SFTPA1 Pulmonary surfactant-associated protein A, Macaca mulatta

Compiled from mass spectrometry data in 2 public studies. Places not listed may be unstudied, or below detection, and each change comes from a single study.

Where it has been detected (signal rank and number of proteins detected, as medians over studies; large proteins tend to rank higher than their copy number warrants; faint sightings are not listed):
* lung [no. 62 of 6200 (1 study)]

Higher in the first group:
* albumin-depleted amniotic fluid from pregnant rhesus macaques; gestation day 110 vs day 85: 5.3x (n=7)
* albumin-depleted amniotic fluid from pregnant rhesus macaques; gestation day 135 vs day 85: 6.8x (n=7)